Title: Proteome of ileal epithelial cells from uninfected male ICR mice (1 to 223 of 1787)

Epithelial cells were released from rinsed ileal segments of uninfected male ICR mice by incubation in a buffer containing EDTA and DTT, then filtered, pelleted and washed before protein extraction. Proteins were measured by label-free data-independent acquisition (SWATH) mass spectrometry. These mice are the uninfected controls for a study of intestinal infection with the trematode Echinostoma caproni.

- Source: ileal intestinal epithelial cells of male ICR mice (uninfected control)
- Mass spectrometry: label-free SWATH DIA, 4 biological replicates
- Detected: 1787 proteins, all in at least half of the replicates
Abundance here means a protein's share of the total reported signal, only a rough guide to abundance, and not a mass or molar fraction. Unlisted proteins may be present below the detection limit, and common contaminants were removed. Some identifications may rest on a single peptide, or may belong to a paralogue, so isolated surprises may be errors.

P4hb (Protein disulfide-isomerase): 19000 ppm; Mdh2 (Malate dehydrogenase, mitochondrial): 18000 ppm; Aldob (Fructose-bisphosphate aldolase B): 18000 ppm; Ldha (L-lactate dehydrogenase A chain): 15000 ppm; Lgals4 (Galectin-4): 14000 ppm; Hspa8 (Heat shock cognate 71 kDa protein): 13000 ppm; Pdia3 (Protein disulfide-isomerase A3): 13000 ppm; Pkm (Pyruvate kinase PKM): 12000 ppm; Prdx1 (Peroxiredoxin-1): 12000 ppm; Eef2 (Elongation factor 2): 11000 ppm; Eno1 (Alpha-enolase): 11000 ppm; Atp1a1 (Sodium/potassium-transporting ATPase subunit alpha-1): 10000 ppm; Ppia (Peptidyl-prolyl cis-trans isomerase A): 10000 ppm; Calr (Calreticulin): 9700 ppm; Mttp (Microsomal triglyceride transfer protein large subunit): 9400 ppm; Anpep (Aminopeptidase N): 8900 ppm; Tkt (Transketolase): 8800 ppm; Flna (Filamin-A): 8600 ppm; Pfn1 (Profilin-1): 8500 ppm; Hspa5 (Endoplasmic reticulum chaperone BiP): 8400 ppm; Vil1 (Villin-1): 7300 ppm; Mdh1 (Malate dehydrogenase, cytoplasmic): 7200 ppm; Tpi1 (Triosephosphate isomerase): 6900 ppm; Serpinb1a (Leukocyte elastase inhibitor A): 6800 ppm; Oat (Ornithine aminotransferase, mitochondrial): 6700 ppm; Fabp6 (Gastrotropin): 6400 ppm; Ywhaz (14-3-3 protein zeta/delta): 5900 ppm; Anxa4 (Annexin A4): 5800 ppm; Agr2 (Anterior gradient protein 2 homolog): 5700 ppm.
Rbp2 (Retinol-binding protein 2): 5600 ppm; Anxa2 (Annexin A2): 5600 ppm; Ckmt1 (Creatine kinase U-type, mitochondrial): 5500 ppm; Fabp1 (Fatty acid-binding protein, liver): 5500 ppm; Gstp1 (Glutathione S-transferase P 1): 5300 ppm; Cps1 (Carbamoyl-phosphate synthase [ammonia], mitochondrial): 5100 ppm; Cltc (Clathrin heavy chain 1): 4900 ppm; Hsp90b1 (Endoplasmin): 4700 ppm; Cs (Citrate synthase, mitochondrial): 4600 ppm; Krt19 (Keratin, type I cytoskeletal 19): 4300 ppm; Taldo1 (Transaldolase): 4100 ppm; Tagln (Transgelin): 4100 ppm; Vcl (Vinculin): 4100 ppm; Eef1a1 (Elongation factor 1-alpha 1): 3900 ppm; Ywhae (14-3-3 protein epsilon): 3900 ppm; Hadh (Hydroxyacyl-coenzyme A dehydrogenase, mitochondrial): 3800 ppm; Pdia4 (Protein disulfide-isomerase A4): 3800 ppm; Acsl5 (Long-chain-fatty-acid--CoA ligase 5): 3800 ppm; Hspa9 (Stress-70 protein, mitochondrial): 3800 ppm; Serpinb6 (Serpin B6): 3600 ppm; Ahcy (Adenosylhomocysteinase): 3600 ppm; Actn4 (Alpha-actinin-4): 3500 ppm; Fabp2 (Fatty acid-binding protein, intestinal): 3500 ppm; Glud1 (Glutamate dehydrogenase 1, mitochondrial): 3500 ppm; Rack1 (Small ribosomal subunit protein RACK1): 3300 ppm; Atp5f1a (ATP synthase F(1) complex subunit alpha, mitochondrial): 3300 ppm; Cndp2 (Cytosolic non-specific dipeptidase): 3300 ppm; Hsp90aa1 (Heat shock protein HSP 90-alpha): 3300 ppm; Hba (Hemoglobin subunit alpha): 3200 ppm.
Sdha (Succinate dehydrogenase [ubiquinone] flavoprotein subunit, mitochondrial): 3100 ppm; Pnp (Purine nucleoside phosphorylase): 3100 ppm; Ogdh (2-oxoglutarate dehydrogenase complex component E1): 3100 ppm; Krt8 (Keratin, type II cytoskeletal 8): 3000 ppm; Prss2 (Anionic trypsin-2): 3000 ppm; Gapdh (Glyceraldehyde-3-phosphate dehydrogenase): 2800 ppm; Hsp90ab1 (Heat shock protein HSP 90-beta): 2800 ppm; Aco2 (Aconitate hydratase, mitochondrial): 2800 ppm; Serpina3k (Serine protease inhibitor A3K): 2700 ppm; Cox4i1 (Cytochrome c oxidase subunit 4 isoform 1, mitochondrial): 2700 ppm; H3-3a (Histone H3.3): 2700 ppm; Aldoa (Fructose-bisphosphate aldolase A): 2700 ppm; Myh9 (Myosin-9): 2700 ppm; Lta4h (Leukotriene A-4 hydrolase): 2600 ppm; H4c1 (Histone H4): 2600 ppm; Rpl5 (Large ribosomal subunit protein uL18): 2600 ppm; Rpl18a (Large ribosomal subunit protein eL20): 2600 ppm; Eef1g (Elongation factor 1-gamma): 2600 ppm; Rps4x (Small ribosomal subunit protein eS4): 2500 ppm; Hbb-b1 (Hemoglobin subunit beta-1): 2500 ppm; Ppib (Peptidyl-prolyl cis-trans isomerase B): 2500 ppm; Cdh17 (Cadherin-17): 2500 ppm; Actn1 (Alpha-actinin-1): 2500 ppm; Canx (Calnexin): 2500 ppm; Rpl6 (Large ribosomal subunit protein eL6): 2500 ppm; Rps16 (Small ribosomal subunit protein uS9): 2500 ppm; Enpep (Glutamyl aminopeptidase): 2500 ppm; Anxa5 (Annexin A5): 2400 ppm; Got2 (Aspartate aminotransferase, mitochondrial): 2400 ppm.
Rpn1 (Dolichyl-diphosphooligosaccharide--protein glycosyltransferase subunit 1): 2400 ppm; Fasn (Fatty acid synthase): 2400 ppm; Pgd (6-phosphogluconate dehydrogenase, decarboxylating): 2400 ppm; Rps3 (Small ribosomal subunit protein uS3): 2400 ppm; Cap1 (Adenylyl cyclase-associated protein 1): 2400 ppm; Idh1 (Isocitrate dehydrogenase [NADP] cytoplasmic): 2400 ppm; Gdi2 (Rab GDP dissociation inhibitor beta): 2300 ppm; Ctrb1 (Chymotrypsinogen B): 2300 ppm; Uba1 (Ubiquitin-like modifier-activating enzyme 1): 2200 ppm; Pepd (Xaa-Pro dipeptidase): 2200 ppm; Rpl30 (Large ribosomal subunit protein eL30): 2200 ppm; Pgk1 (Phosphoglycerate kinase 1): 2200 ppm; Rps2 (Small ribosomal subunit protein uS5): 2200 ppm; Phb2 (Prohibitin-2): 2100 ppm; Prdx5 (Peroxiredoxin-5, mitochondrial): 2100 ppm; Rps9 (Small ribosomal subunit protein uS4): 2100 ppm; Ak2 (Adenylate kinase 2, mitochondrial): 2100 ppm; Gsto1 (Glutathione S-transferase omega-1): 2100 ppm; Lap3 (Cytosol aminopeptidase): 2100 ppm; Tagln2 (Transgelin-2): 2100 ppm; Rpl14 (Large ribosomal subunit protein eL14): 2100 ppm; Dld (Dihydrolipoyl dehydrogenase, mitochondrial): 2100 ppm; Mtarc2 (Mitochondrial amidoxime reducing component 2): 2100 ppm; Rpsa (Small ribosomal subunit protein uS2): 2100 ppm; Epcam (Epithelial cell adhesion molecule): 2100 ppm; Gpi (Glucose-6-phosphate isomerase): 2000 ppm; Arg2 (Arginase-2, mitochondrial): 2000 ppm; Mvp (Major vault protein): 2000 ppm; Slc25a5 (ADP/ATP translocase 2): 2000 ppm.
Xpnpep1 (Xaa-Pro aminopeptidase 1): 2000 ppm; Plcb3 (1-phosphatidylinositol 4,5-bisphosphate phosphodiesterase beta-3): 1900 ppm; Akr1a1 (Aldo-keto reductase family 1 member A1): 1900 ppm; Aldh1a1 (Aldehyde dehydrogenase 1A1): 1900 ppm; Igkc (Immunoglobulin kappa constant): 1900 ppm; Atp5f1b (ATP synthase F(1) complex catalytic subunit beta, mitochondrial): 1900 ppm; Mylk (Myosin light chain kinase, smooth muscle): 1800 ppm; Ran (GTP-binding nuclear protein Ran): 1800 ppm; Rpl15 (Large ribosomal subunit protein eL15): 1800 ppm; Slc25a3 (Solute carrier family 25 member 3): 1800 ppm; Wdr1 (WD repeat-containing protein 1): 1800 ppm; Ces2e (Pyrethroid hydrolase Ces2e): 1800 ppm; Ckb (Creatine kinase B-type): 1800 ppm; Atp5pb (ATP synthase peripheral stalk subunit b, mitochondrial): 1800 ppm; Rps15a (Small ribosomal subunit protein uS8): 1800 ppm; Psmb10 (Proteasome subunit beta type-10): 1800 ppm; Rps3a (Small ribosomal subunit protein eS1): 1800 ppm; Gmds (GDP-mannose 4,6 dehydratase): 1800 ppm; Otc (Ornithine transcarbamylase, mitochondrial): 1700 ppm; Cela3b (Chymotrypsin-like elastase family member 3B): 1700 ppm; Anxa13 (Annexin A13): 1700 ppm; Mtco2 (Cytochrome c oxidase subunit 2): 1600 ppm; Xdh (Xanthine dehydrogenase/oxidase): 1600 ppm; Atp1b1 (Sodium/potassium-transporting ATPase subunit beta-1): 1600 ppm; Pa2g4 (Proliferation-associated protein 2G4): 1600 ppm; Ncl (Nucleolin): 1600 ppm; Idh2 (Isocitrate dehydrogenase [NADP], mitochondrial): 1600 ppm; Rpl26 (Large ribosomal subunit protein uL24): 1600 ppm; Clca1 (Calcium-activated chloride channel regulator 1): 1600 ppm.
Psma1 (Proteasome subunit alpha type-1): 1500 ppm; Myh11 (Myosin-11): 1500 ppm; Sptbn1 (Spectrin beta chain, non-erythrocytic 1): 1500 ppm; Rps8 (Small ribosomal subunit protein eS8): 1500 ppm; Pabpc1 (Polyadenylate-binding protein 1): 1500 ppm; Sptan1 (Spectrin alpha chain, non-erythrocytic 1): 1500 ppm; Psmb9 (Proteasome subunit beta type-9): 1500 ppm; Aoc3 (Amine oxidase [copper-containing] 3): 1500 ppm; H2-L (H-2 class I histocompatibility antigen, L-D alpha chain): 1400 ppm; Psma4 (Proteasome subunit alpha type-4): 1400 ppm; Dlst (Dihydrolipoyllysine-residue succinyltransferase component of 2-oxoglutarate dehydrogenase complex, mitochondrial): 1400 ppm; Des (Desmin): 1400 ppm; Anxa6 (Annexin A6): 1400 ppm; Sod1 (Superoxide dismutase [Cu-Zn]): 1400 ppm; Hnrnpf (Heterogeneous nuclear ribonucleoprotein F): 1400 ppm; Pdia6 (Protein disulfide-isomerase A6): 1400 ppm; Copa (Coatomer subunit alpha): 1300 ppm; Pls1 (Plastin-1): 1300 ppm; Aco1 (Cytoplasmic aconitate hydratase): 1300 ppm; Aldh2 (Aldehyde dehydrogenase, mitochondrial): 1300 ppm; Suclg1 (Succinate--CoA ligase [ADP/GDP-forming] subunit alpha, mitochondrial): 1300 ppm; Lcp1 (Plastin-2): 1300 ppm; Lgals3 (Galectin-3): 1300 ppm; Txn (Thioredoxin): 1300 ppm; Fabp4 (Fatty acid-binding protein, adipocyte): 1300 ppm; Rpl7 (Large ribosomal subunit protein uL30): 1300 ppm; Cotl1 (Coactosin-like protein): 1300 ppm; Ywhag (14-3-3 protein gamma): 1300 ppm; Eno3 (Beta-enolase): 1300 ppm.
Krt18 (Keratin, type I cytoskeletal 18): 1200 ppm; Pgam1 (Phosphoglycerate mutase 1): 1200 ppm; Gsn (Gelsolin): 1200 ppm; Bpnt1 (3'(2'),5'-bisphosphate nucleotidase 1): 1200 ppm; Tln1 (Talin-1): 1200 ppm; Txnrd1 (Thioredoxin reductase 1, cytoplasmic): 1200 ppm; Hnrnpa2b1 (Heterogeneous nuclear ribonucleoproteins A2/B1): 1200 ppm; Park7 (Parkinson disease protein 7 homolog): 1200 ppm; Got1 (Aspartate aminotransferase, cytoplasmic): 1200 ppm; Psmb2 (Proteasome subunit beta type-2): 1200 ppm; Tspan8 (Tetraspanin-8): 1200 ppm; Psma7 (Proteasome subunit alpha type-7): 1200 ppm; Acadl (Long-chain specific acyl-CoA dehydrogenase, mitochondrial): 1200 ppm; Snd1 (Staphylococcal nuclease domain-containing protein 1): 1200 ppm; Actr3 (Actin-related protein 3): 1200 ppm; Rpl35a (Large ribosomal subunit protein eL33): 1200 ppm; Zg16 (Zymogen granule membrane protein 16): 1100 ppm; Itgb1 (Integrin beta-1): 1100 ppm; Rpl10 (Large ribosomal subunit protein uL16): 1100 ppm; Ctnnb1 (Catenin beta-1): 1100 ppm; Acadvl (Very long-chain specific acyl-CoA dehydrogenase, mitochondrial): 1100 ppm; Rab11b (Ras-related protein Rab-11B): 1100 ppm; Rps20 (Small ribosomal subunit protein uS10): 1100 ppm; Ca3 (Carbonic anhydrase 3): 1100 ppm; Ezr (Ezrin): 1100 ppm; Tars1 (Threonine--tRNA ligase 1, cytoplasmic): 1100 ppm; Lmna (Prelamin-A/C): 1100 ppm; Arhgdia (Rho GDP-dissociation inhibitor 1): 1100 ppm; Sdhb (Succinate dehydrogenase [ubiquinone] iron-sulfur subunit, mitochondrial): 1100 ppm.
Prdx2 (Peroxiredoxin-2): 1100 ppm; Akr1b1 (Aldo-keto reductase family 1 member B1): 1000 ppm; Capza2 (F-actin-capping protein subunit alpha-2): 1000 ppm; Myl6 (Myosin light polypeptide 6): 1000 ppm; Ces2c (Acylcarnitine hydrolase): 1000 ppm; Coro1c (Coronin-1C): 1000 ppm; Slc3a2 (Amino acid transporter heavy chain SLC3A2): 1000 ppm; Psma3 (Proteasome subunit alpha type-3): 1000 ppm; Gsr (Glutathione reductase, mitochondrial): 1000 ppm; Reg3b (Regenerating islet-derived protein 3-beta): 1000 ppm; Gpd2 (Glycerol-3-phosphate dehydrogenase, mitochondrial): 990 ppm; Ganab (Neutral alpha-glucosidase AB): 990 ppm; Me2 (NAD-dependent malic enzyme, mitochondrial): 980 ppm; Flnb (Filamin-B): 970 ppm; Copb2 (Coatomer subunit beta'): 970 ppm; Iqgap1 (Ras GTPase-activating-like protein IQGAP1): 970 ppm; Maoa (Amine oxidase [flavin-containing] A): 960 ppm; Hnrnpk (Heterogeneous nuclear ribonucleoprotein K): 960 ppm; Tpt1 (Translationally-controlled tumor protein): 950 ppm; Atp2a2 (Sarcoplasmic/endoplasmic reticulum calcium ATPase 2): 950 ppm.

Absorptive enterocyte proteins are prominent, including villin-1, aminopeptidase N, microsomal triglyceride transfer protein and the lipid- and retinol-carrying proteins FABP1 and RBP2. Gastrotropin (FABP6), a bile-acid-binding protein typical of the distal small intestine, fits the ileal origin, and anterior gradient protein 2 points to goblet cells in the preparation. Because the cells were released without enzymes and not sorted, other mucosal cell types may contribute.